## Protein SDA1 homolog (sdad1) in Danio rerio

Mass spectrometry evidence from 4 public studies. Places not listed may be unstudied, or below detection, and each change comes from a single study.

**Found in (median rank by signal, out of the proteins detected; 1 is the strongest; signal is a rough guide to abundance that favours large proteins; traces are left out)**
liver — rank 3000 of 5200 (1 study)
PAC2 cells — rank 3300 of 6400 (1 study)
larval trunk — rank 4200 of 6800 (1 study)
embryo — rank 4800 of 7700 (1 study)

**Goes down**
day 28 (late stationary phase) vs day 4 (early exponential phase) — zebrafish PAC2 embryonic cell line cultured cells — 1.9-fold (n=3)
day 18 (early stationary phase) vs day 7 (mid-exponential phase) — zebrafish PAC2 embryonic cell line cultured cells — 1.8-fold (n=3)